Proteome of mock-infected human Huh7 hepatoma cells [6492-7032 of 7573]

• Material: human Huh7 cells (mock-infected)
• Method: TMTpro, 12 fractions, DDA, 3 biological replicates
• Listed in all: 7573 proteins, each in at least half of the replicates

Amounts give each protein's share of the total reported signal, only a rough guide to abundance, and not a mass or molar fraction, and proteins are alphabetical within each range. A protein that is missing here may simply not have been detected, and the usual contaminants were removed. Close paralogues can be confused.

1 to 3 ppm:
ABCC10 [Q5T3U5]; ABCD4 [O14678]; ADAT3 [Q96EY9]; AFTPH [Q6ULP2]; AGO1 [Q9UL18]; AHR [P35869]; AKAP11 [Q9UKA4]; AKAP5 [P24588]; AKT1 [P31749]; ALG12 [Q9BV10]; ALKBH8 [Q96BT7]; ALMS1 [Q8TCU4]; AMOTL1 [Q8IY63]; AMPH [P49418]; ANGEL1 [Q9UNK9]; ANGEL2 [Q5VTE6].
ANKIB1 [Q9P2G1]; ANKRD12 [Q6UB98]; ANKRD13A [Q8IZ07]; ANKRD27 [Q96NW4]; ANKRD39 [Q53RE8]; ANKRD40 [Q6AI12]; AP1S3 [Q96PC3]; AP4B1 [Q9Y6B7]; AP5S1 [Q9NUS5]; ARHGAP10 [A1A4S6]; ARHGAP39 [Q9C0H5]; ARHGEF16 [Q5VV41]; ARID5B [Q14865]; ASB6 [Q9NWX5]; ASNSD1 [Q9NWL6]; ATF6B [Q99941].
ATF7 [P17544]; ATG13 [O75143]; ATL1 [Q8WXF7]; ATXN7L3B [Q96GX2]; BACH1 [O14867]; BBS2 [Q9BXC9]; BCL7B [Q9BQE9]; BHMT2 [Q9H2M3]; BPGM [P07738]; BRDT [Q58F21]; BRWD1 [Q9NSI6]; C15orf61 [A6NNL5]; C1orf122 [Q6ZSJ8]; C1orf50 [Q9BV19]; C9orf40 [Q8IXQ3]; CACNA2D1 [P54289].
CAMK4 [Q16566]; CAMKK2 [Q96RR4]; CAMSAP3 [Q9P1Y5]; CARMIL2 [Q6F5E8]; CASP4 [P49662]; CASP8AP2 [Q9UKL3]; CBR3 [O75828]; CCDC186 [Q7Z3E2]; CCDC85B [Q15834]; CCDC85C [A6NKD9]; CCDC91 [Q7Z6B0]; CD99 [P14209]; CDC42EP2 [O14613]; CDR2L [Q86X02]; CELF2 [O95319]; CENPL [Q8N0S6].
CENPN [Q96H22]; CENPS [Q8N2Z9]; CEP128 [Q6ZU80]; CEP170B [Q9Y4F5]; CEP44 [Q9C0F1]; CEP83 [Q9Y592]; CEP97 [Q8IW35]; CES1 [P23141]; CFAP36 [Q96G28]; CHST12 [Q9NRB3]; CHSY1 [Q86X52]; CIAO3 [Q9H6Q4]; CINP [Q9BW66]; CKM [P06732]; CLCN5 [P51795]; CLK2 [P49760].
CLK3 [P49761]; CNNM2 [Q9H8M5]; CNST [Q6PJW8]; COL14A1 [Q05707]; COL26A1 [Q96A83]; COMTD1 [Q86VU5]; COX16 [Q9P0S2]; CPQ [Q9Y646]; CRMP1 [Q14194]; CRTC3 [Q6UUV7]; CSNK1G3 [Q9Y6M4]; CSPP1 [Q1MSJ5]; CTSF [Q9UBX1]; CTU1 [Q7Z7A3]; CYB5R4 [Q7L1T6]; DCAF6 [Q58WW2].
DCBLD2 [Q96PD2]; DDHD1 [Q8NEL9]; DENND11 [A4D1U4]; DENND1A [Q8TEH3]; DES [P17661]; DESI2 [Q9BSY9]; DIP2A [Q14689]; DIP2C [Q9Y2E4]; DIXDC1 [Q155Q3]; DLG5 [Q8TDM6]; DMWD [Q09019]; DMXL2 [Q8TDJ6]; DNAJC14 [Q6Y2X3]; DOCK5 [Q9H7D0]; DOCK8 [Q8NF50]; DYSF [O75923].
E2F5 [Q15329]; EEF1AKMT4 [P0DPD7]; EIF1 [P41567]; ELOVL6 [Q9H5J4]; EMILIN3 [Q9NT22]; ENDOD1 [O94919]; ENPP4 [Q9Y6X5]; EPB41L4B [Q9H329]; EPHA4 [P54764]; ESPN [B1AK53]; EVI5 [O60447]; EXTL3 [O43909]; FADD [Q13158]; FAM193B [Q96PV7]; FAM3A [P98173]; FAM83G [A6ND36].
FASTKD3 [Q14CZ7]; FBXL18 [Q96ME1]; FBXO21 [O94952]; FKBPL [Q9UIM3]; FNIP1 [Q8TF40]; FOXA2 [Q9Y261]; FOXO3 [O43524]; FPGT [O14772]; FREM2 [Q5SZK8]; FRMD8 [Q9BZ67]; FUNDC1 [Q8IVP5]; GAS2L3 [Q86XJ1]; GDA [Q9Y2T3]; GDPGP1 [Q6ZNW5]; GEMIN7 [Q9H840]; GET1 [O00258].
GGACT [Q9BVM4]; GGNBP2 [Q9H3C7]; GLTP [Q9NZD2]; GMEB1 [Q9Y692]; GNAZ [P19086]; GPAT3 [Q53EU6]; GPATCH3 [Q96I76]; GRB14 [Q14449]; GSDME [O60443]; GTF3C6 [Q969F1]; GUCY1B1 [Q02153]; GULP1 [Q9UBP9]; HAAO [P46952]; HABP4 [Q5JVS0]; HAUS7 [Q99871]; HDAC7 [Q8WUI4].
HDDC2 [Q7Z4H3]; HDGFL3 [Q9Y3E1]; HERC5 [Q9UII4]; HOOK2 [Q96ED9]; HOXB9 [P17482]; HOXD11 [P31277]; HS6ST2 [Q96MM7]; ICE2 [Q659A1]; IFRD2 [Q12894]; IFT140 [Q96RY7]; IFT56 [A0AVF1]; IFT74 [Q96LB3]; IL6ST [P40189]; INPP4A [Q96PE3]; INTS15 [Q96N11]; IPO13 [O94829].
IRS1 [P35568]; ITGB4 [P16144]; JARID2 [Q92833]; JUN [P05412]; JUNB [P17275]; KBTBD7 [Q8WVZ9]; KHNYN [O15037]; KIAA0753 [Q2KHM9]; KIAA0930 [Q6ICG6]; KIAA1549 [Q9HCM3]; KIF5C [O60282]; KLHL22 [Q53GT1]; KMT5A [Q9NQR1]; LAGE3 [Q14657]; LAMA4 [Q16363]; LAMB3 [Q13751].
LCOR [Q96JN0]; LCORL [Q8N3X6]; LDB1 [Q86U70]; LDLRAP1 [Q5SW96]; LIG4 [P49917]; LIN37 [Q96GY3]; LONRF2 [Q1L5Z9]; LOX [P28300]; LPCAT4 [Q643R3]; LRR1 [Q96L50]; LRRC14 [Q15048]; LSM1 [O15116]; LXN [Q9BS40]; LYSMD1 [Q96S90]; LZTR1 [Q8N653]; MAP2K5 [Q13163].
MAP3K2 [Q9Y2U5]; MAP4K3 [Q8IVH8]; MAP9 [Q49MG5]; MAPKAPK3 [Q16644]; MAPRE3 [Q9UPY8]; MBD2 [Q9UBB5]; MBNL3 [Q9NUK0]; MED11 [Q9P086]; MED22 [Q15528]; MED30 [Q96HR3]; METTL25 [Q8N6Q8]; METTL26 [Q96S19]; METTL5 [Q9NRN9]; MEX3B [Q6ZN04]; MEX3D [Q86XN8]; MGARP [Q8TDB4].
MIB1 [Q86YT6]; MIB2 [Q96AX9]; MIER3 [Q7Z3K6]; MLST8 [Q9BVC4]; MMAA [Q8IVH4]; MOB3A [Q96BX8]; MT-ND1 [P03886]; MTMR10 [Q9NXD2]; MVP [Q14764]; MYO1A [Q9UBC5]; MYO7A [Q13402]; MYSM1 [Q5VVJ2]; NAA11 [Q9BSU3]; NAA38 [Q9BRA0]; NAV1 [Q8NEY1]; NCK2 [O43639].
NDUFAF6 [Q330K2]; NEK3 [P51956]; NEO1 [Q92859]; NFKBIB [Q15653]; NFX1 [Q12986]; NHSL1 [Q5SYE7]; NIN [Q8N4C6]; NINJ1 [Q92982]; NLRX1 [Q86UT6]; NMT2 [O60551]; NOCT [Q9UK39]; NPHP3 [Q7Z494]; NUAK1 [O60285]; NUDT10 [Q8NFP7]; NUDT2 [P50583]; OARD1 [Q9Y530].
OGDHL [Q9ULD0]; OMA1 [Q96E52]; OSBPL6 [Q9BZF3]; PABIR1 [Q96E09]; PAN2 [Q504Q3]; PANK3 [Q9H999]; PANX1 [Q96RD7]; PAQR9 [Q6ZVX9]; PARVB [Q9HBI1]; PBX1 [P40424]; PCBP4 [P57723]; PCDHB2 [Q9Y5E7]; PCDHB3 [Q9Y5E6]; PCGF2 [P35227]; PGAM4 [Q8N0Y7]; PGK2 [P07205].
PGM2L1 [Q6PCE3]; PHACTR2 [O75167]; PHKA1 [P46020]; PHLDB3 [Q6NSJ2]; PHLPP1 [O60346]; PIGN [O95427]; PIK3R3 [Q92569]; PIP4K2A [P48426]; PITX2 [Q99697]; PLA2G4A [P47712]; PLCD3 [Q8N3E9]; PLD2 [O14939]; PLD6 [Q8N2A8]; PLEKHA6 [Q9Y2H5]; PLPP1 [O14494]; PLPP3 [O14495].
PLTP [P55058]; PLXNA2 [O75051]; PNMA2 [Q9UL42]; PNPLA8 [Q9NP80]; POC5 [Q8NA72]; PODXL2 [Q9NZ53]; POLE4 [Q9NR33]; POLL [Q9UGP5]; POLR2M [P0CAP2]; POLR3H [Q9Y535]; PPCDC [Q96CD2]; PPM1E [Q8WY54]; PPP1R15B [Q5SWA1]; PPP1R16A [Q96I34]; PPP2R3C [Q969Q6]; PPP2R5C [Q13362].
PPP3CB [P16298]; PPTC7 [Q8NI37]; PRDM10 [Q9NQV6]; PRIMPOL [Q96LW4]; PRKAA2 [P54646]; PRKAB2 [O43741]; PRKCZ [Q05513]; PROCR [Q9UNN8]; PRR11 [Q96HE9]; PRXL2C [Q7RTV5]; PTAR1 [Q7Z6K3]; PTOV1 [Q86YD1]; PTPN12 [Q05209]; PXK [Q7Z7A4]; PYGO2 [Q9BRQ0]; R3HCC1 [Q9Y3T6].
RAB2B [Q8WUD1]; RAB39A [Q14964]; RAB3IL1 [Q8TBN0]; RAD51 [Q06609]; RAD54B [Q9Y620]; RALGAPA2 [Q2PPJ7]; RBFOX2 [O43251]; RBM23 [Q86U06]; RBM41 [Q96IZ5]; RCCD1 [A6NED2]; RFLNB [Q8N5W9]; RFWD3 [Q6PCD5]; RFX7 [Q2KHR2]; RFXAP [O00287]; RGPD8 [O14715]; RGS12 [O14924].
RHOBTB3 [O94955]; RILPL1 [Q5EBL4]; RNF141 [Q8WVD5]; RNF34 [Q969K3]; ROR1 [Q01973]; RPUSD2 [Q8IZ73]; RYBP [Q8N488]; S100A16 [Q96FQ6]; SAV1 [Q9H4B6]; SCMH1 [Q96GD3]; SECISBP2L [Q93073]; SERPINA12 [Q8IW75]; SERPINB2 [P05120]; SESN1 [Q9Y6P5]; SETD5 [Q9C0A6]; SETMAR [Q53H47].
SEZ6L2 [Q6UXD5]; SHKBP1 [Q8TBC3]; SIK2 [Q9H0K1]; SIMC1 [Q8NDZ2]; SIRT6 [Q8N6T7]; SLC15A4 [Q8N697]; SLC25A21 [Q9BQT8]; SLC26A2 [P50443]; SLC27A1 [Q6PCB7]; SLC2A8 [Q9NY64]; SLC35B3 [Q9H1N7]; SLC35F2 [Q8IXU6]; SLC6A11 [P48066]; SLC7A6 [Q92536]; SLC9A6 [Q92581]; SLC9B2 [Q86UD5].
SLF1 [Q9BQI6]; SLF2 [Q8IX21]; SMIM8 [Q96KF7]; SMOC1 [Q9H4F8]; SNAPC3 [Q92966]; SNAPC4 [Q5SXM2]; SNCB [Q16143]; SNX7 [Q9UNH6]; SOX2 [P48431]; SPAG1 [Q07617]; SREK1IP1 [Q8N9Q2]; SSX2IP [Q9Y2D8]; ST3GAL1 [Q11201]; STAT2 [P52630]; STK33 [Q9BYT3]; STMN3 [Q9NZ72].
STX2 [P32856]; SUPT20H [Q8NEM7]; SYNGR1 [O43759]; SYNJ2 [O15056]; SYNPO [Q8N3V7]; TADA2A [O75478]; TAF12 [Q16514]; TBC1D2B [Q9UPU7]; TBC1D7 [Q9P0N9]; TBC1D8B [Q0IIM8]; TBL1X [O60907]; TCF12 [Q99081]; TCP11L1 [Q9NUJ3]; TCTN3 [Q6NUS6]; TEAD3 [Q99594]; TFAP4 [Q01664].
TGIF1 [Q15583]; THAP12 [O43422]; TLE1 [Q04724]; TLE4 [Q04727]; TMC6 [Q7Z403]; TMEM164 [Q5U3C3]; TMEM94 [Q12767]; TMEM98 [Q9Y2Y6]; TNIP1 [Q15025]; TNKS [O95271]; TNRC6C [Q9HCJ0]; TOM1L1 [O75674]; TOPORS [Q9NS56]; TOR2A [Q5JU69]; TPD52L1 [Q16890]; TPGS1 [Q6ZTW0].
TPPP [O94811]; TPRKB [Q9Y3C4]; TPRN [Q4KMQ1]; TRAF6 [Q9Y4K3]; TRAPPC10 [P48553]; TRAPPC13 [A5PLN9]; TRAPPC14 [Q8WVR3]; TRDMT1 [O14717]; TRIM11 [Q96F44]; TRIM14 [Q14142]; TRIM39 [Q9HCM9]; TRIM4 [Q9C037]; TRIM65 [Q6PJ69]; TRIM9 [Q9C026]; TRMT11 [Q7Z4G4]; TRMT2B [Q96GJ1].
TRPC4AP [Q8TEL6]; TRPT1 [Q86TN4]; TSEN2 [Q8NCE0]; TSPAN15 [O95858]; TTC3 [P53804]; TTLL4 [Q14679]; TUBGCP5 [Q96RT8]; TUBGCP6 [Q96RT7]; TXNDC15 [Q96J42]; U2AF1L4 [Q8WU68]; UAP1L1 [Q3KQV9]; UBE2L5 [A0A1B0GUS4]; UBE2L6 [O14933]; UBOX5 [O94941]; UCK1 [Q9HA47]; UNC119 [Q13432].
UPRT [Q96BW1]; USP12 [O75317]; USP37 [Q86T82]; VCAN [P13611]; VPS26C [O14972]; VPS41 [P49754]; VPS8 [Q8N3P4]; WASH6P [Q9NQA3]; WDCP [Q9H6R7]; WDR24 [Q96S15]; WDR35 [Q9P2L0]; WDR83 [Q9BRX9]; WDTC1 [Q8N5D0]; WIPI2 [Q9Y4P8]; WWP1 [Q9H0M0]; YAF2 [Q8IY57].
ZBED4 [O75132]; ZBTB24 [O43167]; ZFAND1 [Q8TCF1]; ZFP36L1 [Q07352]; ZFP62 [Q8NB50]; ZFYVE1 [Q9HBF4]; ZKSCAN1 [P17029]; ZNF174 [Q15697]; ZNF319 [Q9P2F9]; ZNF347 [Q96SE7]; ZNF518A [Q6AHZ1]; ZNF552 [Q9H707]; ZNF652 [Q9Y2D9]; ZNF69 [Q9UC07]; ZNF70 [Q9UC06]; ZNF746 [Q6NUN9].
ZNF770 [Q6IQ21]; ZNF777 [Q9ULD5]; ZNF92 [Q03936]; ZNHIT3 [Q15649].

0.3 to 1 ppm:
ANKRD49 [Q8WVL7]; APBB2 [Q92870]; AZI2 [Q9H6S1]; BDH1 [Q02338]; BLOC1S6 [Q9UL45]; BTN3A2 [P78410]; CALCOCO1 [Q9P1Z2]; CDT1 [Q9H211]; CLCN6 [P51797]; CPN1 [P15169]; CPNE8 [Q86YQ8]; CREB3L3 [Q68CJ9]; CRTC2 [Q53ET0]; DENND6A [Q8IWF6].
DNAJC6 [O75061]; EHBP1L1 [Q8N3D4]; EPHB2 [P29323]; ERC2 [O15083]; FBXL19 [Q6PCT2]; FBXL4 [Q9UKA2]; FBXO6 [Q9NRD1]; FUT11 [Q495W5]; GEN1 [Q17RS7]; GID4 [Q8IVV7]; GPSM1 [Q86YR5]; HERPUD2 [Q9BSE4]; HOXC10 [Q9NYD6]; ICAM2 [P13598].
KLRG2 [A4D1S0]; MARK4 [Q96L34]; NIBAN1 [Q9BZQ8]; OVCA2 [Q8WZ82]; PHC3 [Q8NDX5]; PIEZO1 [Q92508]; PKP3 [Q9Y446]; PNPLA3 [Q9NST1]; POMP [Q9Y244]; PPP1R3D [O95685]; PTP4A1 [Q93096]; PTPN6 [P29350]; PTPRM [P28827]; RNF41 [Q9H4P4].
RPL3L [Q92901]; RPS4Y1 [P22090]; S100A14 [Q9HCY8]; SLC25A51 [Q9H1U9]; SLC41A3 [Q96GZ6]; SPTB [P11277]; TENT2 [Q6PIY7]; TLCD1 [Q96CP7]; TMOD1 [P28289]; TRIM21 [P19474]; XYLT2 [Q9H1B5]; ZBED1 [O96006]; ZNF462 [Q96JM2]; ZNF624 [Q9P2J8].
ZNF689 [Q96CS4].